# Sus scrofa CLDND1 – Claudin domain containing 1

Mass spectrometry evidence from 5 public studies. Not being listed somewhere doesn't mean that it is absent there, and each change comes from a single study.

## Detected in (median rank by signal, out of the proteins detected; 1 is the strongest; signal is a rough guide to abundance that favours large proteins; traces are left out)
  anterior pituitary cells [#3000 of 6400 (1 study)]
  cecum [#2400 of 3500 (1 study)]
  pancreatic ductal organoids [#3800 of 8300 (1 study)]
  lung [#3400 of 6100 (1 study)]
  pancreas [#4800 of 6900 (1 study)]